Homo sapiens Farnesyl pyrophosphate synthase (FDPS) (entries 1 to 243 of 1218)

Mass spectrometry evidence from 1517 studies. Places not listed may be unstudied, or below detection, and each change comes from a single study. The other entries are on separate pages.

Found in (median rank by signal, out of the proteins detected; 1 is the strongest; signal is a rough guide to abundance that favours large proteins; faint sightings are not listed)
  MNT-1 cells  rank 86 of 5800 (2 studies, 82 to 90)
  LX-2 cells  rank 110 of 7300 (2 studies, 89 to 130)
  CD8+ CAR-T cells  rank 150 of 6400 (1 study)
  intestinal organoid monolayers (Homo sapiens with microbial community)  rank 160 of 6300 (1 study)
  CD4+ CAR-T cells  rank 150 of 5100 (1 study)
  Ewing sarcoma cells  rank 190 of 7300 (1 study)
  IMR-90 cells  rank 190 of 7500 (1 study)
  prostate tumor orthograft (Homo sapiens with Mus musculus)  rank 120 of 3000 (1 study)
  OPM-2 cells  rank 230 of 8100 (1 study)
  bronchial epithelial cells (Homo sapiens with Severe acute respiratory syndrome coronavirus 2)  rank 190 of 5400 (1 study)
  SK-HEP-1 cells  rank 160 of 3600 (1 study)
  Huh-7 Lunet cells  rank 140 of 2700 (1 study)
  bronchial epithelial cells (Homo sapiens with Severe acute respiratory syndrome-related coronavirus)  rank 200 of 5400 (1 study)
  intestinal epithelial cell monolayers  rank 200 of 5500 (1 study)
  SK-MEL-147 cells  rank 240 of 8000 (1 study)
  glioma stem cells  rank 240 of 7000 (3 studies, 220 to 360)
  SU-DIPGXIII cells  rank 150 of 2600 (1 study)
  HEK293T cells (Homo sapiens with Severe acute respiratory syndrome coronavirus 2)  rank 220 of 5200 (1 study)
  SeAx cells  rank 180 of 3500 (1 study)
  NBL-S cells  rank 200 of 3900 (1 study)
  neural stem cells  rank 310 of 8400 (2 studies, 140 to 480)
  low-grade serous ovarian cancer cells  rank 200 of 3400 (1 study)
  HBEC3-KT cells  rank 240 of 4600 (1 study)
  keratinocytes  rank 240 of 4100 (6 studies, 83 to 1600)
  lung microvascular endothelial cells  rank 250 of 4600 (1 study)
  iPSC-derived midbrain dopaminergic neurons  rank 310 of 6800 (2 studies, 200 to 420)
  H1944 cells  rank 200 of 2700 (1 study)
  mature monocyte-derived dendritic cells  rank 240 of 3800 (1 study)
  patient-derived tumoroids  rank 320 of 6600 (1 study)
  granulosa cells  rank 250 of 4000 (4 studies, 120 to 310)
  HEK293 Flp-In cells  rank 370 of 8400 (1 study)
  colon cancer cells  rank 320 of 6100 (1 study)
  NCI-H2030 cells  rank 300 of 5600 (2 studies, 250 to 350)
  LP-1 cells  rank 370 of 8100 (1 study)
  prostate cancer organoids  rank 340 of 7100 (1 study)
  BLM cells  rank 370 of 7700 (1 study)
  monocyte-derived mature dendritic cells  rank 260 of 3900 (1 study)
  OMM2.5 cells  rank 240 of 3400 (1 study)
  cardiac microtissue  rank 240 of 3300 (1 study)
  mature monocyte-derived dendritic cells (Homo sapiens with human herpesvirus 1)  rank 260 of 3800 (1 study)
  MCF10A cells  rank 250 of 3400 (11 studies, middle half 180 to 360)
  MM.1S cells  rank 320 of 5600 (8 studies, middle half 240 to 560)
  Ramos cells  rank 290 of 4500 (5 studies, 100 to 650)
  PL-21 cells  rank 330 of 5700 (1 study)
  imBMEP-A cells  rank 260 of 3500 (1 study)
  NCI-H1975 cells  rank 330 of 5500 (2 studies, 230 to 420)
  92-1 cells  rank 240 of 2900 (1 study)
  Jurkat cells  rank 340 of 5900 (18 studies, middle half 260 to 440)
  iPSC-derived dopaminergic neurons  rank 420 of 8800 (1 study)
  mature monocyte-derived dendritic cells (Homo sapiens with human herpesvirus 2)  rank 280 of 3800 (1 study)
  brain organoids (Homo sapiens with Oropouche virus)  rank 330 of 5200 (1 study)
  endothelial colony forming cells  rank 420 of 8300 (1 study)
  patient-derived glioblastoma cells  rank 300 of 4100 (1 study)
  monocyte-derived mature dendritic cells (Homo sapiens with Human alphaherpesvirus 1)  rank 300 of 3900 (1 study)
  Flp-In 293 cells  rank 420 of 7700 (1 study)
  HepaRG cells  rank 230 of 2200 (3 studies, 140 to 610)
  monocyte-derived mature dendritic cells (Homo sapiens with Human alphaherpesvirus 2)  rank 300 of 3900 (1 study)
  LS174T cells  rank 330 of 4700 (2 studies, 200 to 460)
  HMy2.C1R cells  rank 430 of 7700 (1 study)
  COR-L24 cells  rank 450 of 8500 (1 study)
  lymphoma cell lines  rank 470 of 9100 (1 study)
  EGI-1 cells  rank 380 of 5800 (1 study)
  GSC456 glioblastoma stem cells  rank 420 of 7000 (1 study)
  OV81.2 cells  rank 430 of 7200 (1 study)
  U1 cells (Homo sapiens with Human immunodeficiency virus 1)  rank 410 of 6400 (1 study)
  NLF cells  rank 300 of 3600 (1 study)
  LS180 cells  rank 530 of 11000 (1 study)
  Caco-2 cells  rank 340 of 4500 (7 studies, 210 to 980)
  OCI-AML3 cells  rank 340 of 4300 (3 studies, 260 to 540)
  CCRF-CEM cells  rank 320 of 3600 (1 study)
  jejunal enteroids  rank 440 of 6700 (1 study)
  SaOS-2 cells  rank 460 of 7000 (1 study)
  PLB-985 cells  rank 420 of 5900 (1 study)
  LNCaP AI cells  rank 450 of 6700 (1 study)
  LUHMES cells  rank 380 of 4700 (2 studies, 190 to 560)
  A549-ACE2 cells (Homo sapiens with Severe acute respiratory syndrome-related coronavirus)  rank 420 of 5700 (1 study)
  N/TERT keratinocytes  rank 380 of 4700 (1 study)
  AC16 cells  rank 450 of 6500 (2 studies, 360 to 540)
  primary hepatocytes  rank 390 of 4900 (3 studies, 320 to 560)
  SNU-475 cells  rank 180 of 1000 (1 study)
  C3A cells  rank 330 of 3400 (1 study)
  LPS141 cells  rank 470 of 6600 (1 study)
  dermal lymphatic endothelial cells  rank 390 of 4600 (1 study)
  pancreatic cancer cell lines  rank 340 of 3500 (1 study)
  SK-N-BE(2) cells  rank 470 of 6600 (2 studies, 220 to 720)
  DU145 cells  rank 470 of 6200 (2 studies, 450 to 490)
  Calu-3 cells (Homo sapiens with Severe acute respiratory syndrome coronavirus 2)  rank 520 of 7400 (4 studies, 260 to 1600)
  aortic endothelial cells  rank 480 of 6100 (2 studies, 290 to 660)
  bronchial epithelial cells  rank 370 of 3700 (3 studies, 210 to 690)
  Ishikawa cells  rank 450 of 5400 (2 studies, 390 to 500)
  C1R cells  rank 290 of 2200 (1 study)
  LM3 cells  rank 450 of 5300 (1 study)
  colorectal cancer organoids  rank 420 of 4600 (4 studies, 370 to 980)
  MV4-11 cells  rank 490 of 6300 (6 studies, 370 to 810)
  BxPC-3 cells  rank 360 of 3300 (3 studies, 350 to 650)
  MOLM-13 cells  rank 440 of 4800 (4 studies, 300 to 740)
  limbal epithelial stem cells  rank 410 of 4100 (1 study)
  neural progenitor cells  rank 480 of 5700 (5 studies, 190 to 670)
  NT2-D1 cells  rank 440 of 4800 (1 study)
  trophectoderm-like cells  rank 590 of 8600 (1 study)
  OCI-AML5 cells  rank 490 of 5900 (1 study)
  skin organoid epidermis  rank 540 of 7100 (1 study)
  T2 cells  rank 440 of 4700 (1 study)
  Merkel cell carcinoma xenograft tumor (Homo sapiens with Mus musculus)  rank 670 of 11000 (1 study)
  NCI-H838 cells  rank 370 of 3100 (1 study)
  iPSC-derived cardiomyocyte differentiation culture  rank 430 of 4400 (1 study)
  endometrial organoids  rank 210 of 1100 (1 study)
  LOUCY cells  rank 400 of 3600 (1 study)
  luminal progenitor cells  rank 500 of 5800 (1 study)
  22Rv1 cells  rank 470 of 5100 (9 studies, middle half 350 to 830)
  cholangiocytes  rank 570 of 7500 (1 study)
  hCMEC/D3 cells  rank 500 of 5500 (2 studies, 420 to 570)
  RERF-LC-KJ cells  rank 380 of 3300 (1 study)
  liver endothelial cells  rank 620 of 8400 (1 study)
  HAP1 cells  rank 570 of 7000 (12 studies, middle half 360 to 1000)
  ACH-3P cells  rank 350 of 2600 (1 study)
  HGEK-16 gingival keratinocytes (Homo sapiens with Aggregatibacter aphrophilus with Aggregatibacter actinomycetemcomitans)  rank 400 of 3300 (1 study)
  mammary epithelial and breast cancer cell lines  rank 460 of 4300 (1 study)
  NT2 cells  rank 540 of 6100 (2 studies, 430 to 660)
  Hep3B2.1-7 cells  rank 570 of 6600 (1 study)
  cardiac endothelial cells  rank 650 of 8400 (1 study)
  HepAD38 cells  rank 470 of 4400 (1 study)
  brain endothelial cells  rank 660 of 8500 (1 study)
  SIG-M5 cells  rank 540 of 5800 (1 study)
  HepG2 cells  rank 540 of 5800 (21 studies, middle half 370 to 890)
  SH-SY5Y cells  rank 610 of 7300 (14 studies, middle half 420 to 670)
  A2780 cells  rank 610 of 7300 (3 studies, 320 to 660)
  enteroids  rank 570 of 6300 (1 study)
  Huh7 cells  rank 590 of 6900 (13 studies, middle half 450 to 1300)
  HT-1080 cells  rank 510 of 5000 (5 studies, 330 to 1300)
  pancreatic duct-like organoids  rank 520 of 5200 (2 studies, 510 to 520)
  umbilical vein endothelial cells  rank 460 of 4100 (6 studies, 340 to 1200)
  HEL92.1.7 cells  rank 550 of 5800 (1 study)
  THP-1 cells  rank 480 of 4400 (19 studies, middle half 400 to 720)
  OVCAR-3 cells  rank 620 of 7300 (3 studies, 310 to 1800)
  bile  rank 330 of 2000 (2 studies, 320 to 330)
  MFM223 and MDA-MB-231 cells  rank 610 of 6900 (1 study)
  Flp-In T-REx 293 cells  rank 660 of 8300 (1 study)
  CuFi-5 cells  rank 440 of 3700 (1 study)
  osteosarcoma cells  rank 620 of 7100 (1 study)
  BEAS-2B cells  rank 370 of 2500 (3 studies, 140 to 830)
  HEK293A cells  rank 490 of 4400 (1 study)
  double-positive cells  rank 560 of 5800 (1 study)
  iPSC-derived cortical neurons  rank 550 of 5500 (2 studies, 300 to 790)
  blood  rank 340 of 2100 (2 studies, 240 to 430)
  Mono-Mac-6 cells  rank 580 of 6000 (1 study)
  telencephalic organoids  rank 580 of 5900 (1 study)
  HGEK-16 gingival keratinocytes (Homo sapiens with Aggregatibacter actinomycetemcomitans)  rank 430 of 3300 (1 study)
  lentoid bodies  rank 700 of 8700 (1 study)
  iPSC-derived myoblasts  rank 570 of 5700 (1 study)
  iPSC-derived podocytes  rank 440 of 3400 (1 study)
  SUP-T1 cells  rank 400 of 2700 (2 studies, 370 to 420)
  BT-474 cells  rank 590 of 5800 (4 studies, 530 to 1400)
  LS1034 cells  rank 680 of 7900 (1 study)
  GP2d cells  rank 600 of 6200 (1 study)
  blood outgrowth endothelial cells  rank 700 of 8300 (1 study)
  liver  rank 530 of 4700 (21 studies, middle half 420 to 740)
  choroid plexus organoids  rank 610 of 6300 (1 study)
  HUVEC  rank 610 of 6300 (6 studies, 220 to 1500)
  hematopoietic stem cells  rank 460 of 3500 (1 study)
  JeKo-1 cells  rank 580 of 5500 (1 study)
  brainstem  rank 490 of 4000 (1 study)
  placenta barrier model  rank 650 of 7000 (1 study)
  HaCaT cells (Homo sapiens with Human alphaherpesvirus 1)  rank 600 of 5800 (1 study)
  PSN1 cells  rank 740 of 8900 (1 study)
  neuroepithelial stem cells  rank 450 of 3200 (1 study)
  CFPAC-1 cells  rank 370 of 2200 (2 studies, 330 to 410)
  OKF6/TERT1 cells  rank 510 of 4100 (1 study)
  IMR-32 cells  rank 450 of 3200 (1 study)
  Huh7 cells (Homo sapiens with SARS coronavirus)  rank 640 of 6500 (1 study)
  DLD-1 cells  rank 520 of 4200 (8 studies, middle half 450 to 560)
  lung endothelial cells  rank 740 of 8500 (1 study)
  HCC38 cells  rank 250 of 960 (1 study)
  SK-MEL-2 cells  rank 650 of 6600 (1 study)
  NIH:OVCAR-3 cells  rank 570 of 4900 (1 study)
  SCC13 cells  rank 530 of 4400 (1 study)
  SET-2 cells  rank 620 of 5900 (1 study)
  iPSC-derived astrocytes (Homo sapiens with JC polyomavirus)  rank 710 of 7600 (1 study)
  cardiac fibroblasts  rank 460 of 3200 (2 studies, 280 to 640)
  HL-60 cells  rank 550 of 4600 (6 studies, 310 to 1800)
  HGEK-16 gingival keratinocytes (Homo sapiens with Aggregatibacter aphrophilus)  rank 470 of 3300 (1 study)
  brain microvascular endothelial cells  rank 570 of 4900 (5 studies, 430 to 630)
  induced neurons  rank 630 of 5900 (5 studies, 600 to 930)
  3D intestinal model (Homo sapiens with Entamoeba histolytica)  rank 290 of 1200 (1 study)
  SD-1 cells  rank 620 of 5700 (1 study)
  MDA-MB-468 cells  rank 620 of 5600 (5 studies, 510 to 1000)
  THP-1 cells (Homo sapiens with Mycobacterium marinum)  rank 460 of 3100 (1 study)
  NCI-H23 cells  rank 610 of 5400 (2 studies, 430 to 790)
  T-REx-293 cells  rank 690 of 7100 (2 studies, 610 to 780)
  pluripotent stem cell-derived neurons  rank 530 of 4100 (1 study)
  bone marrow mesenchymal stem cells  rank 530 of 4000 (3 studies, 300 to 1400)
  VCaP cells  rank 660 of 6300 (2 studies, 340 to 980)
  OCI-AML2 cells  rank 600 of 5200 (2 studies, 380 to 830)
  Calu-3 cells  rank 720 of 7400 (2 studies, 260 to 1200)
  kidney endothelial cells  rank 770 of 8500 (1 study)
  BT40 cells  rank 570 of 4600 (1 study)
  differentiated neural progenitor cells  rank 650 of 5900 (1 study)
  maternal-fetal contact region  rank 300 of 1200 (1 study)
  MM6 cells  rank 650 of 5900 (1 study)
  NCI-H660 cells  rank 830 of 9500 (1 study)
  liver spheroids  rank 520 of 3700 (2 studies, 470 to 560)
  gingival fibroblasts (Homo sapiens with Human alphaherpesvirus 1)  rank 610 of 5200 (1 study)
  THP-1 macrophages  rank 600 of 4800 (8 studies, middle half 500 to 750)
  hepatocyte spheroids  rank 490 of 3200 (3 studies, 220 to 730)
  melanoma  rank 740 of 7300 (3 studies, 340 to 1400)
  H4 neuroglioma cells  rank 510 of 3500 (1 study)
  B-ALL cells  rank 370 of 1800 (1 study)
  PEER cells  rank 500 of 3400 (1 study)
  trophoblast stem cells  rank 620 of 5200 (2 studies, 350 to 900)
  Caco-2 cells (Homo sapiens with Severe acute respiratory syndrome coronavirus 2)  rank 620 of 5100 (4 studies, 300 to 1400)
  cortical organoids  rank 600 of 4800 (5 studies, 440 to 1300)
  SKM-1 cells  rank 670 of 6000 (1 study)
  neural stem cell spheroids  rank 450 of 2600 (1 study)
  skin-derived mast cells  rank 560 of 4100 (1 study)
  RS4;11 cells  rank 670 of 5800 (1 study)
  A431 cells  rank 690 of 6200 (4 studies, 370 to 2400)
  pluripotent stem cells  rank 660 of 5600 (1 study)
  colon organoids  rank 510 of 3300 (3 studies, 230 to 560)
  SW1463 cells  rank 820 of 8600 (1 study)
  Huh7 xenograft tumor (Homo sapiens with Mus musculus)  rank 590 of 4400 (1 study)
  H9 embryonic stem cells  rank 600 of 4600 (1 study)
  temporal cortex  rank 620 of 4800 (2 studies, 540 to 690)
  Hs 766T cells  rank 440 of 2400 (2 studies, 390 to 480)
  SK-N-BE(2)-C cells  rank 610 of 4700 (1 study)
  U937 cells  rank 660 of 5400 (6 studies, 290 to 1900)
  HFF-1 cells  rank 620 of 4700 (4 studies, 140 to 1400)
  ML-2 cells  rank 690 of 5800 (1 study)
  HPB-ALL cells  rank 520 of 3200 (1 study)
  THP-1 cells (Homo sapiens with Semliki Forest virus)  rank 640 of 4900 (1 study)
  iPSC-derived midbrain progenitor cells  rank 740 of 6700 (1 study)
  HGEK-16 gingival keratinocytes  rank 500 of 3100 (1 study)
  ovarian tumor  rank 780 of 7300 (3 studies, 690 to 1000)
  iPSC-derived neural stem cells (Homo sapiens with Zika virus)  rank 350 of 1500 (1 study)
  trophectoderm stem cells  rank 500 of 3000 (1 study)
  cerebral organoids  rank 670 of 5400 (9 studies, middle half 490 to 910)
  KARPAS-45 cells  rank 530 of 3400 (1 study)
  T cells  rank 560 of 3700 (7 studies, 230 to 910)
  NUGC cells  rank 440 of 2200 (1 study)
  T24 cells  rank 610 of 4400 (4 studies, 560 to 1300)
  epidermis of skin equivalent  rank 560 of 3700 (1 study)
  neurons  rank 700 of 5800 (1 study)
  IGROV1 cells  rank 670 of 5200 (1 study)
  KG-1 cells  rank 720 of 6000 (1 study)